== Proteins in the cytosolic fraction of Sendai virus-infected human fibroblasts (rows 1–348 of 5926) ==

After infection with Sendai virus, a negative-strand RNA paramyxovirus sensed in the cytoplasm by RIG-I-like receptors, human fibroblasts were fractionated into nucleus, organelles and cytosol. This page shows the soluble cytosolic fraction.

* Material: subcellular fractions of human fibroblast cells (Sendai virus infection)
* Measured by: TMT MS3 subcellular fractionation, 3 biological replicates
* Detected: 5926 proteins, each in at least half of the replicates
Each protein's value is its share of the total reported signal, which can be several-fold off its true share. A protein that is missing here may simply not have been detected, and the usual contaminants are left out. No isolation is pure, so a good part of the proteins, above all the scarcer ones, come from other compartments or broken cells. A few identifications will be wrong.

rank	gene_name	share (%)	usual_location
1	MYH9	0.79	cytoplasm and cytoskeleton
2	PKM	0.67	cytoplasm and nucleus
3	FLNA	0.67	cytoplasm and cell cortex
4	TUBA1A	0.65	cytoplasm and cytoskeleton
5	ENO1	0.65	cytoplasm and cell membrane
6	ACTA2	0.59	cytoplasm and cytoskeleton
7	EEF2	0.58	cytoplasm and nucleus
8	AHNAK	0.58	nucleus
9	HSP90AA1	0.57	nucleus and cytoplasm
10	VCL	0.55	cell membrane and cell junction
11	VIM	0.49	cytoplasm and cytoskeleton
12	TUBB3	0.48	cytoplasm and cytoskeleton
13	EEF1A1	0.48	cytoplasm and nucleus
14	HSPA8	0.47	cytoplasm and melanosome
15	FLNC	0.45	cytoplasm and membrane
16	TUBB4B	0.42	cytoplasm and cytoskeleton
17	DYNC1H1	0.4	cytoplasm and cytoskeleton
18	ACTN1	0.39	cytoplasm and cytoskeleton
19	ACTG1	0.38	cytoplasm and cytoskeleton
20	LGALS1	0.34	secreted and extracellular space
21	GAPDH	0.32	cytoplasm and cytosol
22	ANXA6	0.31	cytoplasm and melanosome
23	PLEC	0.29	cytoplasm and cytoskeleton
24	PGK1	0.29	cytoplasm and cytosol
25	PFN1	0.27	cytoplasm and cytoskeleton
26	TAGLN	0.27	cytoplasm
27	DST	0.27	cytoplasm and cytoskeleton
28	TKT	0.26	
29	ACTN4	0.26	nucleus and cytoplasm
30	IQGAP1	0.26	cell membrane and nucleus
31	ACLY	0.25	cytoplasm and cytosol
32	HSPA4	0.24	cytoplasm
33	HSP90AB1	0.24	cytoplasm and melanosome
34	TLN1	0.24	cell projection and ruffle membrane
35	FASN	0.23	cytoplasm and melanosome
36	LDHA	0.23	cytoplasm
37	CFL1	0.23	nucleus and cytoplasm
38	FSCN1	0.23	cytoplasm and cytosol
39	CLTC	0.22	cytoplasmic vesicle membrane and membrane
40	TPI1	0.22	cytoplasm
41	COPA	0.2	cytoplasm and Golgi
42	CAP1	0.2	cell membrane
43	EPRS1	0.2	cytoplasm and cytosol
44	UBA1	0.2	cytoplasm and mitochondrion
45	EEF1A2	0.19	endoplasmic reticulum
46	ANXA5	0.19	
47	TAGLN2	0.19	
48	PPIA	0.19	cytoplasm and secreted
49	MAP1B	0.19	cytoplasm and cytoskeleton
50	STIP1	0.19	cytoplasm and nucleus
51	MAP4	0.19	cytoplasm and cytoskeleton
52	TUBB6	0.19	cytoplasm and cytoskeleton
53	HSPH1	0.18	cytoplasm
54	ANXA2	0.18	secreted and extracellular space
55	NME2	0.17	cytoplasm and cell projection
56	IFIT3	0.17	cytoplasm and mitochondrion
57	YWHAE	0.17	nucleus and cytoplasm
58	MSN	0.17	cell membrane and cytoplasm
59	GSN	0.17	cytoplasm and cytoskeleton
60	WDR1	0.17	cytoplasm and cytoskeleton
61	FLNB	0.17	cytoplasm and cell cortex
62	UBR4	0.17	cytoplasm and cytoskeleton
63	MACF1	0.16	cytoplasm and cytoskeleton
64	AARS1	0.16	cytoplasm and nucleus
65	PLS3	0.16	cytoplasm
66	PRDX6	0.15	cytoplasm and lysosome
67	MYH10	0.15	cell projection and lamellipodium
68	PGAM1	0.15	
69	TPM3	0.14	cytoplasm and cytoskeleton
70	HSPB1	0.14	cytoplasm and nucleus
71	DPYSL3	0.14	cytoplasm and cell projection
72	ANXA1	0.14	nucleus and cytoplasm
73	HSPA1B	0.14	cytoplasm and cytoskeleton
74	IPO5	0.14	cytoplasm and nucleus
75	COPB2	0.14	cytoplasm and cytosol
76	YWHAZ	0.14	cytoplasm and melanosome
77	SPTAN1	0.14	cytoplasm and cytoskeleton
78	GDI1	0.14	cytoplasm and Golgi
79	DPYSL2	0.13	cytoplasm and cytosol
80	RARS1	0.13	cytoplasm and cytosol
81	GARS1	0.13	cytoplasm and cell projection
82	UGDH	0.13	
83	LARS1	0.13	cytoplasm
84	CAST	0.13	
85	GSTP1	0.13	cytoplasm and mitochondrion
86	COPB1	0.12	cytoplasm and Golgi
87	CLIC1	0.12	nucleus and cytoplasm
88	TPM4	0.12	cytoplasm and cytoskeleton
89	GDI2	0.12	cytoplasm and membrane
90	PYGB	0.12	
91	CCT5	0.12	cytoplasm and cytoskeleton
92	COPG1	0.12	cytoplasm and Golgi
93	G6PD	0.12	cytoplasm and cytosol
94	FKBP4	0.12	cytoplasm and cytosol
95	SPTBN1	0.12	cytoplasm and cytoskeleton
96	LDHB	0.12	cytoplasm and mitochondrion
97	GSTO1	0.12	cytoplasm and cytosol
98	CAPN2	0.12	cytoplasm and cell membrane
99	TXN	0.12	nucleus and cytoplasm
100	PSMD1	0.12	
101	EIF3A	0.12	cytoplasm
102	CCT8	0.12	cytoplasm and cytoskeleton
103	UBA6	0.12	
104	IFIT1	0.11	cytoplasm
105	POTEI	0.11	
106	CAD	0.11	cytoplasm and nucleus
107	CCT3	0.11	cytoplasm
108	UCHL1	0.11	cytoplasm and endoplasmic reticulum
109	PLIN3	0.11	lipid droplet and endosome membrane
110	VCP	0.11	cytoplasm and cytosol
111	GSPT1	0.11	
112	PFKP	0.11	cytoplasm
113	PSMC3	0.11	cytoplasm and nucleus
114	GART	0.11	
115	USP9X	0.11	cytoplasm and cytosol
116	PARK7	0.11	cell membrane and cytoplasm
117	ATIC	0.11	cytoplasm and cytosol
118	KIF5B	0.11	cytoplasm and cytoskeleton
119	HSPA5	0.11	endoplasmic reticulum and melanosome
120	MAP1A	0.11	cytoplasm and cytoskeleton
121	NPEPPS	0.11	cytoplasm and cytosol
122	NAA15	0.11	cytoplasm and nucleus
123	CLIP1	0.11	cytoplasm and cytoskeleton
124	NCL	0.11	nucleus and nucleolus
125	LASP1	0.11	cytoplasm and cell cortex
126	NQO1	0.11	cytoplasm and cytosol
127	IARS1	0.11	cytoplasm and cytosol
128	HMGB1	0.1	nucleus and chromosome
129	TALDO1	0.1	nucleus and cytoplasm
130	NAP1L1	0.1	nucleus and melanosome
131	CLIC4	0.1	cytoplasm and cytoskeleton
132	PRDX1	0.1	cytoplasm and melanosome
133	CAND1	0.1	cytoplasm and nucleus
134	IMPDH2	0.099	cytoplasm and nucleus
135	SLK	0.099	cytoplasm
136	MYL12B	0.099	
137	OLA1	0.098	cytoplasm and nucleus
138	WARS1	0.098	cytoplasm
139	HSP90B1	0.098	endoplasmic reticulum and sarcoplasmic reticulum lumen
140	TARS1	0.098	cytoplasm
141	ADH5	0.096	cytoplasm
142	DSTN	0.096	
143	PSMD2	0.095	
144	FLII	0.095	nucleus and cytoplasm
145	STAT1	0.095	cytoplasm and nucleus
146	ARCN1	0.095	cytoplasm and Golgi
147	LAP3	0.095	cytoplasm
148	ALDOA	0.094	cytoplasm and myofibril
149	GFPT1	0.094	
150	HUWE1	0.094	cytoplasm and nucleus
151	IDH1	0.093	cytoplasm and cytosol
152	USP14	0.093	cytoplasm and cell membrane
153	NARS1	0.093	cytoplasm
154	YARS1	0.093	cytoplasm and nucleus
155	ZYX	0.093	cytoplasm and cytoskeleton
156	IFIT2	0.092	cytoplasm and endoplasmic reticulum
157	CCT2	0.092	cytoplasm
158	CAPN1	0.091	cytoplasm and cell membrane
159	DCTN1	0.091	cytoplasm and cytoskeleton
160	DIAPH1	0.091	cell membrane and cell projection
161	HECTD1	0.091	
162	USP5	0.09	cytoplasm and stress granule
163	GLOD4	0.089	mitochondrion
164	CCT4	0.089	cytoplasm and melanosome
165	SPAG9	0.089	cytoplasm and perinuclear region
166	EZR	0.088	apical cell membrane and cell projection
167	MVP	0.088	cytoplasm and nucleus
168	PGD	0.088	cytoplasm
169	GMPS	0.087	cytoplasm and cytosol
170	GPI	0.087	cytoplasm and secreted
171	ST13	0.086	cytoplasm
172	PDCD6IP	0.086	cytoplasm and cytosol
173	TRIO	0.086	cytoplasm and cell projection
174	IFIH1	0.086	cytoplasm and nucleus
175	TPT1	0.085	cytoplasm
176	GOLGA3	0.085	cytoplasm and Golgi
177	QARS1	0.085	cytoplasm and cytosol
178	ECPAS	0.085	endoplasmic reticulum and endosome
179	AKR1B1	0.085	cytoplasm
180	UBA2	0.084	cytoplasm and nucleus
181	TCP1	0.084	cytoplasm and cytosol
182	NASP	0.084	cytoplasm and nucleus
183	CNDP2	0.084	cytoplasm
184	NAMPT	0.083	nucleus and cytoplasm
185	TUBB	0.083	cytoplasm and cytoskeleton
186	XPNPEP1	0.083	cytoplasm and cytosol
187	CCT7	0.082	cytoplasm
188	CALR	0.081	endoplasmic reticulum and cytoplasm
189	NES	0.081	
190	FAM114A1	0.081	cytoplasm
191	LTA4H	0.081	cytoplasm
192	ARHGDIA	0.081	cytoplasm
193	DARS1	0.081	cytoplasm and cytosol
194	PGM1	0.08	cytoplasm
195	ESD	0.08	cytoplasm and cytoplasmic vesicle
196	AHCY	0.08	cytoplasm and melanosome
197	PPP2R1A	0.079	cytoplasm and nucleus
198	CSE1L	0.079	cytoplasm and nucleus
199	TUBA1C	0.079	cytoplasm and cytoskeleton
200	EIF4G1	0.079	cytoplasm and nucleus
201	PSMC1	0.079	cytoplasm and nucleus
202	UGP2	0.078	cytoplasm
203	TXNRD1	0.078	cytoplasm and nucleus
204	NUDC	0.078	cytoplasm and cytoskeleton
205	NRDC	0.078	mitochondrion and cell projection
206	CSDE1	0.077	cytoplasm and stress granule
207	KARS1	0.077	cytoplasm and cytosol
208	PPA1	0.077	cytoplasm
209	PSMC2	0.076	cytoplasm
210	CARS1	0.076	cytoplasm
211	PREP	0.075	cytoplasm
212	PSMA1	0.075	cytoplasm and nucleus
213	CDC37	0.075	cytoplasm
214	PPP1R12A	0.075	cytoplasm and cytoskeleton
215	SEC31A	0.075	cytoplasm and cytoplasmic vesicle
216	TPP2	0.075	cytoplasm and nucleus
217	KPNB1	0.074	cytoplasm and nucleus
218	CNN2	0.074	
219	SSB	0.074	nucleus
220	MYL6	0.073	
221	SERPINB6	0.073	cytoplasm
222	IDE	0.072	cytoplasm and cytosol
223	RNPEP	0.072	secreted
224	GBE1	0.072	
225	CBR1	0.072	cytoplasm
226	PFAS	0.072	cytoplasm
227	CCT6A	0.072	cytoplasm
228	SCIN	0.072	cytoplasm and cytoskeleton
229	MTHFD1	0.071	cytoplasm
230	MYH11	0.071	melanosome
231	PCNA	0.071	nucleus
232	TNPO1	0.071	cytoplasm and nucleus
233	AKR1A1	0.071	cytoplasm and cytosol
234	EIF5A	0.07	cytoplasm and nucleus
235	YWHAQ	0.07	cytoplasm
236	CTPS1	0.069	cytoplasm and cytosol
237	XPO1	0.069	cytoplasm and nucleus
238	IQGAP3	0.069	
239	KLC1	0.069	cell projection and growth cone
240	HERC4	0.068	cytoplasm and cytosol
241	PGM3	0.067	
242	ROCK2	0.067	cytoplasm and cell membrane
243	EEA1	0.067	cytoplasm and early endosome membrane
244	EIF4B	0.067	
245	EEF1G	0.067	
246	RANGAP1	0.067	cytoplasm and nucleus
247	AP3D1	0.066	cytoplasm and Golgi
248	SAE1	0.066	nucleus
249	NSUN2	0.066	nucleus and nucleolus
250	TGM2	0.066	cytoplasm and cytosol
251	FH	0.065	mitochondrion and cytoplasm
252	CNN3	0.065	
253	MARS1	0.065	cytoplasm and cytosol
254	NIBAN2	0.065	cytoplasm and cytosol
255	ACOT7	0.065	cytoplasm and cytosol
256	RPS27A	0.064	cytoplasm and nucleus
257	CRYBG1	0.064	
258	PAICS	0.064	
259	GBF1	0.064	Golgi and endoplasmic reticulum
260	COL6A3	0.064	secreted and extracellular space
261	ACO1	0.064	cytoplasm and cytosol
262	AP3B1	0.063	cytoplasmic vesicle and clathrin-coated vesicle membrane
263	PDLIM1	0.063	cytoplasm and cytoskeleton
264	USO1	0.063	cytoplasm and cytosol
265	TUBB1	0.063	cytoplasm and cytoskeleton
266	UAP1	0.063	cytoplasm and cytosol
267	LRRFIP1	0.063	nucleus and cytoplasm
268	HARS1	0.063	cytoplasm
269	FHL2	0.063	cytoplasm and nucleus
270	EIF5B	0.063	cytoplasm
271	RRM1	0.062	cytoplasm
272	RAN	0.062	nucleus and cytoplasm
273	EIF4A1	0.062	cytoplasm and perinuclear region
274	PSMC5	0.062	cytoplasm and nucleus
275	SCRN1	0.061	cytoplasm
276	RIGI	0.061	cytoplasm and cell projection
277	YWHAG	0.061	cytoplasm and cytosol
278	CBR3	0.061	cytoplasm
279	CKAP5	0.061	cytoplasm and cytoskeleton
280	PHGDH	0.061	
281	USP47	0.06	cytoplasm
282	PFKL	0.06	cytoplasm
283	S100A6	0.06	nucleus and cytoplasm
284	YWHAB	0.06	cytoplasm and melanosome
285	APEH	0.06	cytoplasm
286	PSMD3	0.06	
287	EIF4A2	0.06	
288	MYO9B	0.06	cytoplasm and cell cortex
289	HSPD1	0.059	mitochondrion
290	KNTC1	0.059	cytoplasm and nucleus
291	DDB1	0.059	cytoplasm and nucleus
292	DPP3	0.059	cytoplasm and cytosol
293	MAT2A	0.058	
294	ASNS	0.058	
295	TLN2	0.058	cytoplasm and cell junction
296	SARS1	0.058	cytoplasm and nucleus
297	NSF	0.058	cytoplasm
298	VARS1	0.057	
299	PYGL	0.057	cytoplasm and cytosol
300	PSMA5	0.057	cytoplasm and nucleus
301	ACACA	0.057	cytoplasm and cytosol
302	STMN1	0.057	cytoplasm and cytoskeleton
303	FHL1	0.057	cytoplasm and nucleus
304	ADK	0.057	nucleus and cytoplasm
305	ETF1	0.057	cytoplasm
306	CAPZB	0.057	cytoplasm and cytoskeleton
307	ACTR3	0.057	cytoplasm and cytoskeleton
308	ROCK1	0.057	cytoplasm and cytoskeleton
309	MDH1	0.057	cytoplasm and cytosol
310	ME1	0.056	cytoplasm
311	CEP170	0.056	cytoplasm and cytoskeleton
312	TXNL1	0.056	cytoplasm and nucleus
313	PSMA6	0.056	cytoplasm and nucleus
314	HNRNPK	0.056	cytoplasm and nucleus
315	KIF11	0.056	cytoplasm and cytoskeleton
316	PSMC6	0.056	cytoplasm and nucleus
317	PSMC4	0.056	cytoplasm and nucleus
318	TFG	0.056	endoplasmic reticulum
319	GOLGA4	0.056	cytoplasm and Golgi
320	EIF3C	0.056	cytoplasm
321	AKAP13	0.056	cytoplasm and cytosol
322	IPO7	0.055	cytoplasm and nucleus
323	DNM1L	0.055	cytoplasm and cytosol
324	SMS	0.055	
325	UBE2O	0.055	cytoplasm and nucleus
326	XPOT	0.055	nucleus and cytoplasm
327	TWF1	0.055	cytoplasm and cytoskeleton
328	SMC4	0.055	nucleus and cytoplasm
329	SERPINH1	0.055	endoplasmic reticulum
330	RNF213	0.054	cytoplasm and cytosol
331	THOP1	0.054	cytoplasm
332	GCN1	0.054	cytoplasm
333	AKAP9	0.054	Golgi and cytoplasm
334	ATP6V1A	0.054	cytoplasm and cytosol
335	CPNE3	0.054	nucleus and cytoplasm
336	CORO1C	0.054	cell membrane and cell projection
337	GLRX3	0.054	cytoplasm and cytosol
338	USP15	0.054	cytoplasm and nucleus
339	GOT1	0.054	cytoplasm
340	SEC23IP	0.054	cytoplasmic vesicle and copii-coated vesicle membrane
341	RAP1GDS1	0.054	cytoplasm and cytosol
342	ARHGAP35	0.054	cytoplasm and cytoskeleton
343	PTMA	0.054	nucleus
344	BLVRB	0.054	cytoplasm
345	PSMD11	0.053	nucleus and cytoplasm
346	NANS	0.053	
347	CACYBP	0.053	nucleus and cytoplasm
348	ADSS2	0.053	cytoplasm and mitochondrion

Glycolytic enzymes, tubulins, actins and heat shock proteins make up much of the top of the list, typical of soluble cytoplasm. Values are each protein's percentage share of the total cytosolic signal, not absolute amounts.